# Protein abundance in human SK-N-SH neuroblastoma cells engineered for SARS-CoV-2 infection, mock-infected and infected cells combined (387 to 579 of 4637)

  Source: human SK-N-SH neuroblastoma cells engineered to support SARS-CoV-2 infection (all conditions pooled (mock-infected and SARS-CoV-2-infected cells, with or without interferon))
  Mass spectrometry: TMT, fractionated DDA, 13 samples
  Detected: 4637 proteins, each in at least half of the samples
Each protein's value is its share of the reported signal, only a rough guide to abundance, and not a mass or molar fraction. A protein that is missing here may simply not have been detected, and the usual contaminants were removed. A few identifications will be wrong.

Symbol,Accession,Protein,Matched species,Share (%)
CBX5,P45973,Chromobox protein homolog 5,Homo sapiens,0.058
ARHGDIB,P52566,Rho GDP-dissociation inhibitor 2,Homo sapiens,0.057
PGM1,P36871,Phosphoglucomutase-1,Homo sapiens,0.057
GNB2,P62879,Guanine nucleotide-binding protein G(I)/G(S)/G(T) subunit beta-2,Homo sapiens,0.057
RPL10,P27635,Large ribosomal subunit protein uL16,Homo sapiens,0.057
IGF2R,P11717,Cation-independent mannose-6-phosphate receptor,Homo sapiens,0.057
PCNA,P12004,Proliferating cell nuclear antigen,Homo sapiens,0.057
SMC2,O95347,Structural maintenance of chromosomes protein 2,Homo sapiens,0.057
TPT1,P13693,Translationally-controlled tumor protein,Homo sapiens,0.056
EEF1G,P26641,Elongation factor 1-gamma,Homo sapiens,0.056
SUB1,P53999,Activated RNA polymerase II transcriptional coactivator p15,Homo sapiens,0.056
RPS13,P62277,Small ribosomal subunit protein uS15,Homo sapiens,0.056
NARS1,O43776,"Asparagine--tRNA ligase, cytoplasmic",Homo sapiens,0.056
UBA2,Q9UBT2,SUMO-activating enzyme subunit 2,Homo sapiens,0.056
ECHS1,P30084,"Enoyl-CoA hydratase, mitochondrial",Homo sapiens,0.056
FUBP3,Q96I24,Far upstream element-binding protein 3,Homo sapiens,0.055
LAMB1,P07942,Laminin subunit beta-1,Homo sapiens,0.055
SAFB,Q15424,Scaffold attachment factor B1,Homo sapiens,0.055
CLIC1,O00299,Chloride intracellular channel protein 1,Homo sapiens,0.055
PRPF8,Q6P2Q9,Pre-mRNA-processing-splicing factor 8,Homo sapiens,0.055
CTSB,P07858,Cathepsin B,Homo sapiens,0.055
PDLIM1,O00151,PDZ and LIM domain protein 1,Homo sapiens,0.055
CNN3,Q15417,Calponin-3,Homo sapiens,0.055
RAC1,P63000,Ras-related C3 botulinum toxin substrate 1,Homo sapiens,0.055
HNRNPUL1,Q9BUJ2,Heterogeneous nuclear ribonucleoprotein U-like protein 1,Homo sapiens,0.055
NOLC1,Q14978,Nucleolar and coiled-body phosphoprotein 1,Homo sapiens,0.055
RPS5,P46782,Small ribosomal subunit protein uS7,Homo sapiens,0.055
AHCY,P23526,Adenosylhomocysteinase,Homo sapiens,0.054
RSL1D1,O76021,Ribosomal L1 domain-containing protein 1,Homo sapiens,0.054
RPS17,P08708,Small ribosomal subunit protein eS17,Homo sapiens,0.054
CNDP2,Q96KP4,Cytosolic non-specific dipeptidase,Homo sapiens,0.054
DDX39B,Q13838,Spliceosome RNA helicase DDX39B,Homo sapiens,0.054
CHD4,Q14839,Chromodomain-helicase-DNA-binding protein 4,Homo sapiens,0.053
EZR,P15311,Ezrin,Homo sapiens,0.053
SRRT,Q9BXP5,Serrate RNA effector molecule homolog,Homo sapiens,0.053
CHCHD3,Q9NX63,MICOS complex subunit MIC19,Homo sapiens,0.053
FXR1,P51114,RNA-binding protein FXR1,Homo sapiens,0.053
P4HA2,O15460,Prolyl 4-hydroxylase subunit alpha-2,Homo sapiens,0.053
CAD,P27708,Multifunctional protein CAD,Homo sapiens,0.053
SLC25A6,P12236,ADP/ATP translocase 3,Homo sapiens,0.053
ACIN1,Q9UKV3,Apoptotic chromatin condensation inducer in the nucleus,Homo sapiens,0.053
COPB1,P53618,Coatomer subunit beta,Homo sapiens,0.053
PSMD11,O00231,26S proteasome non-ATPase regulatory subunit 11,Homo sapiens,0.053
RPS10,A0A1W2PQS6,,Homo sapiens,0.053
SRRM2,Q9UQ35,Serine/arginine repetitive matrix protein 2,Homo sapiens,0.053
S,P0DTC2,Spike glycoprotein,Severe acute respiratory syndrome coronavirus 2,0.053
PAPSS1,O43252,Bifunctional 3'-phosphoadenosine 5'-phosphosulfate synthase 1,Homo sapiens,0.053
AK2,P54819,"Adenylate kinase 2, mitochondrial",Homo sapiens,0.052
MCM4,P33991,DNA replication licensing factor MCM4,Homo sapiens,0.052
SHMT2,P34897,"Serine hydroxymethyltransferase, mitochondrial",Homo sapiens,0.052
PTBP1,P26599,Polypyrimidine tract-binding protein 1,Homo sapiens,0.052
UBA6,A0AVT1,Ubiquitin-like modifier-activating enzyme 6,Homo sapiens,0.052
EFTUD2,Q15029,116 kDa U5 small nuclear ribonucleoprotein component,Homo sapiens,0.052
SEC31A,O94979,Protein transport protein Sec31A,Homo sapiens,0.052
DDX46,A0A0C4DG89,Probable ATP-dependent RNA helicase DDX46,Homo sapiens,0.052
RCN1,Q15293,Reticulocalbin-1,Homo sapiens,0.052
RPL18,Q07020,Large ribosomal subunit protein eL18,Homo sapiens,0.052
NSUN2,Q08J23,RNA cytosine C(5)-methyltransferase NSUN2,Homo sapiens,0.052
PHB2,Q99623,Prohibitin-2,Homo sapiens,0.052
RAB1B/RAB1C,Q9H0U4,Ras-related protein Rab-1B,Homo sapiens,0.051
UQCRC2,P22695,"Cytochrome b-c1 complex subunit 2, mitochondrial",Homo sapiens,0.051
RECQL,P46063,ATP-dependent DNA helicase Q1,Homo sapiens,0.051
VAPA,Q9P0L0,Vesicle-associated membrane protein-associated protein A,Homo sapiens,0.051
SEPTIN11,Q9NVA2,Septin-11,Homo sapiens,0.051
MCM6,Q14566,DNA replication licensing factor MCM6,Homo sapiens,0.051
RPS20,P60866,Small ribosomal subunit protein uS10,Homo sapiens,0.051
PPP1R12A,O14974,Protein phosphatase 1 regulatory subunit 12A,Homo sapiens,0.051
MCM5,P33992,DNA replication licensing factor MCM5,Homo sapiens,0.051
TMPO,P42167,"Lamina-associated polypeptide 2, isoforms beta/gamma",Homo sapiens,0.051
DSTN,P60981,Destrin,Homo sapiens,0.051
SCRN1,Q12765,Secernin-1,Homo sapiens,0.051
ACADVL,P49748,"Very long-chain specific acyl-CoA dehydrogenase, mitochondrial",Homo sapiens,0.051
FHL1,Q13642,Four and a half LIM domains protein 1,Homo sapiens,0.05
RAI14,Q9P0K7,Ankycorbin,Homo sapiens,0.05
DDAH1,O94760,"N(G),N(G)-dimethylarginine dimethylaminohydrolase 1",Homo sapiens,0.05
MYLK,Q15746,"Myosin light chain kinase, smooth muscle",Homo sapiens,0.05
PPM1G,O15355,Protein phosphatase 1G,Homo sapiens,0.05
YBX1,P67809,Y-box-binding protein 1,Homo sapiens,0.05
SSBP1,Q04837,"Single-stranded DNA-binding protein, mitochondrial",Homo sapiens,0.05
TXN,P10599,Thioredoxin,Homo sapiens,0.05
NAA15,Q9BXJ9,"N-alpha-acetyltransferase 15, NatA auxiliary subunit",Homo sapiens,0.05
EIF2S2,P20042,Eukaryotic translation initiation factor 2 subunit 2,Homo sapiens,0.05
EMILIN1,Q9Y6C2,EMILIN-1,Homo sapiens,0.05
PABPC4,Q13310,Polyadenylate-binding protein 4,Homo sapiens,0.05
RHOA,P61586,Transforming protein RhoA,Homo sapiens,0.05
MARCKS,P29966,Myristoylated alanine-rich C-kinase substrate,Homo sapiens,0.05
UQCRC1,P31930,"Cytochrome b-c1 complex subunit 1, mitochondrial",Homo sapiens,0.05
RPL32,P62910,Large ribosomal subunit protein eL32,Homo sapiens,0.05
NIBAN1,Q9BZQ8,Protein Niban 1,Homo sapiens,0.049
RPL36A/RPL36AL,P83881,Large ribosomal subunit protein eL42,Homo sapiens,0.049
ATP5PD,O75947,"ATP synthase peripheral stalk subunit d, mitochondrial",Homo sapiens,0.049
NSF,P46459,Vesicle-fusing ATPase,Homo sapiens,0.049
DDX18,Q9NVP1,ATP-dependent RNA helicase DDX18,Homo sapiens,0.049
ALDH9A1,P49189,4-trimethylaminobutyraldehyde dehydrogenase,Homo sapiens,0.049
SET/SETSIP,Q01105,Protein SET,Homo sapiens,0.049
LUC7L2,A0A0A6YYJ8,Luc7-like protein,Homo sapiens,0.049
ANP32A,P39687,Acidic leucine-rich nuclear phosphoprotein 32 family member A,Homo sapiens,0.049
EIF5,P55010,Eukaryotic translation initiation factor 5,Homo sapiens,0.049
HLA-A,P04439,"HLA class I histocompatibility antigen, A alpha chain",Homo sapiens,0.049
AIMP1,Q12904,Aminoacyl tRNA synthase complex-interacting multifunctional protein 1,Homo sapiens,0.049
GMPS,P49915,GMP synthase [glutamine-hydrolyzing],Homo sapiens,0.049
SCP2,P22307,Sterol carrier protein 2,Homo sapiens,0.049
CLIC4,Q9Y696,Chloride intracellular channel protein 4,Homo sapiens,0.049
PRPF6,O94906,Pre-mRNA-processing factor 6,Homo sapiens,0.049
ENAH,Q8N8S7,Protein enabled homolog,Homo sapiens,0.049
SNRPD2,P62316,Small nuclear ribonucleoprotein Sm D2,Homo sapiens,0.048
PRKCA,P17252,Protein kinase C alpha type,Homo sapiens,0.048
STAU1,O95793,Double-stranded RNA-binding protein Staufen homolog 1,Homo sapiens,0.048
DEK,P35659,Protein DEK,Homo sapiens,0.048
CBR1,P16152,Carbonyl reductase [NADPH] 1,Homo sapiens,0.048
UGP2,Q16851,UTP--glucose-1-phosphate uridylyltransferase,Homo sapiens,0.048
AP2B1,P63010,AP-2 complex subunit beta,Homo sapiens,0.048
XRN2,Q9H0D6,5'-3' exoribonuclease 2,Homo sapiens,0.048
UBE2M,P61081,NEDD8-conjugating enzyme Ubc12,Homo sapiens,0.048
B4DLN1,B4DLN1,Mitochondrial dicarboxylate carrier,Homo sapiens,0.048
PCBP1,Q15365,Poly(rC)-binding protein 1,Homo sapiens,0.048
PSMA5,P28066,Proteasome subunit alpha type-5,Homo sapiens,0.048
SRI,P30626,Sorcin,Homo sapiens,0.048
AP3B1,O00203,AP-3 complex subunit beta-1,Homo sapiens,0.048
ERP29,P30040,Endoplasmic reticulum resident protein 29,Homo sapiens,0.048
DHX15,O43143,ATP-dependent RNA helicase DHX15,Homo sapiens,0.048
KARS1,Q15046,Lysine--tRNA ligase,Homo sapiens,0.048
RPS25,P62851,Small ribosomal subunit protein eS25,Homo sapiens,0.048
USO1,O60763,General vesicular transport factor p115,Homo sapiens,0.048
RPL28,P46779,Large ribosomal subunit protein eL28,Homo sapiens,0.048
SSRP1,Q08945,FACT complex subunit SSRP1,Homo sapiens,0.048
UGGT1,Q9NYU2,UDP-glucose:glycoprotein glucosyltransferase 1,Homo sapiens,0.048
DNAJC8,O75937,DnaJ homolog subfamily C member 8,Homo sapiens,0.048
HARS1,P12081,"Histidine--tRNA ligase, cytoplasmic",Homo sapiens,0.047
TALDO1,P37837,Transaldolase,Homo sapiens,0.047
MCM2,P49736,DNA replication licensing factor MCM2,Homo sapiens,0.047
SBDS,Q9Y3A5,Ribosome maturation protein SBDS,Homo sapiens,0.047
RPS14,P62263,Small ribosomal subunit protein uS11,Homo sapiens,0.047
MYO1C,O00159,Unconventional myosin-Ic,Homo sapiens,0.047
MT2A/MT1G/MT1A/…,P02795,Metallothionein-2,Homo sapiens,0.047
ALDH18A1,P54886,Delta-1-pyrroline-5-carboxylate synthase,Homo sapiens,0.047
ST13/ST13P5/ST13P4,P50502,Hsc70-interacting protein,Homo sapiens,0.047
RPS16,P62249,Small ribosomal subunit protein uS9,Homo sapiens,0.047
HSPE1,P61604,"10 kDa heat shock protein, mitochondrial",Homo sapiens,0.047
ITGA2,P17301,Integrin alpha-2,Homo sapiens,0.047
ACOT7,O00154,Cytosolic acyl coenzyme A thioester hydrolase,Homo sapiens,0.047
SNRNP70,P08621,U1 small nuclear ribonucleoprotein 70 kDa,Homo sapiens,0.046
PHGDH,O43175,D-3-phosphoglycerate dehydrogenase,Homo sapiens,0.046
PTMA,P06454,Prothymosin alpha,Homo sapiens,0.046
PSMD4,P55036,26S proteasome non-ATPase regulatory subunit 4,Homo sapiens,0.046
CAPZA1,P52907,F-actin-capping protein subunit alpha-1,Homo sapiens,0.046
IPO5,O00410,Importin-5,Homo sapiens,0.046
RNPEP,Q9H4A4,Aminopeptidase B,Homo sapiens,0.046
RANGAP1,P46060,Ran GTPase-activating protein 1,Homo sapiens,0.046
PRPF19,Q9UMS4,Pre-mRNA-processing factor 19,Homo sapiens,0.046
TGFBI,Q15582,Transforming growth factor-beta-induced protein ig-h3,Homo sapiens,0.046
SH3KBP1,Q96B97,SH3 domain-containing kinase-binding protein 1,Homo sapiens,0.046
G3BP1,Q13283,Ras GTPase-activating protein-binding protein 1,Homo sapiens,0.046
COTL1,Q14019,Coactosin-like protein,Homo sapiens,0.046
RPL21,P46778,Large ribosomal subunit protein eL21,Homo sapiens,0.046
SRSF1,Q07955,Serine/arginine-rich splicing factor 1,Homo sapiens,0.045
PSMC4,P43686,26S proteasome regulatory subunit 6B,Homo sapiens,0.045
RPL15,P61313,Large ribosomal subunit protein eL15,Homo sapiens,0.045
FDXR,P22570,"NADPH:adrenodoxin oxidoreductase, mitochondrial",Homo sapiens,0.045
ATP5PO,P48047,"ATP synthase peripheral stalk subunit OSCP, mitochondrial",Homo sapiens,0.045
RDX,P35241,Radixin,Homo sapiens,0.045
RPL27A,P46776,Large ribosomal subunit protein uL15,Homo sapiens,0.045
DNAJC7,Q99615,DnaJ homolog subfamily C member 7,Homo sapiens,0.045
RPS27,P42677,Small ribosomal subunit protein eS27,Homo sapiens,0.045
PSMA1,P25786,Proteasome subunit alpha type-1,Homo sapiens,0.045
FKBP10,Q96AY3,Peptidyl-prolyl cis-trans isomerase FKBP10,Homo sapiens,0.045
EBNA1BP2,Q99848,Probable rRNA-processing protein EBP2,Homo sapiens,0.045
ATXN2L,Q8WWM7,Ataxin-2-like protein,Homo sapiens,0.045
ELAVL1,Q15717,ELAV-like protein 1,Homo sapiens,0.045
NOP2,P46087,28S rRNA (cytosine(4447)-C(5))-methyltransferase,Homo sapiens,0.045
TOP2B,Q02880,DNA topoisomerase 2-beta,Homo sapiens,0.044
EIF3G,O75821,Eukaryotic translation initiation factor 3 subunit G,Homo sapiens,0.044
CNBP,P62633,CCHC-type zinc finger nucleic acid binding protein,Homo sapiens,0.044
RPS24,P62847,Small ribosomal subunit protein eS24,Homo sapiens,0.044
FKBP9,O95302,Peptidyl-prolyl cis-trans isomerase FKBP9,Homo sapiens,0.044
PML,P29590,Protein PML,Homo sapiens,0.044
ACTR2,P61160,Actin-related protein 2,Homo sapiens,0.044
CBX3,Q13185,Chromobox protein homolog 3,Homo sapiens,0.044
SRP9,P49458,Signal recognition particle 9 kDa protein,Homo sapiens,0.044
TXNRD1,Q16881,"Thioredoxin reductase 1, cytoplasmic",Homo sapiens,0.044
ALYREF,Q86V81,THO complex subunit 4,Homo sapiens,0.044
EIF3I,Q13347,Eukaryotic translation initiation factor 3 subunit I,Homo sapiens,0.044
TMOD3,Q9NYL9,Tropomodulin-3,Homo sapiens,0.044
ANP32E,Q9BTT0,Acidic leucine-rich nuclear phosphoprotein 32 family member E,Homo sapiens,0.043
ARHGEF1,Q92888,Rho guanine nucleotide exchange factor 1,Homo sapiens,0.043
GFM1,Q96RP9,"Elongation factor G, mitochondrial",Homo sapiens,0.043
PALLD,Q8WX93,Palladin,Homo sapiens,0.043
PXDN,Q92626,Peroxidasin homolog,Homo sapiens,0.043
DIS3,Q9Y2L1,Exosome complex exonuclease RRP44,Homo sapiens,0.043
MARS1,P56192,"Methionine--tRNA ligase, cytoplasmic",Homo sapiens,0.043
PSMD2,Q13200,26S proteasome non-ATPase regulatory subunit 2,Homo sapiens,0.043
DCTN2,Q13561,Dynactin subunit 2,Homo sapiens,0.043
AHNAK2,Q8IVF2,Protein AHNAK2,Homo sapiens,0.043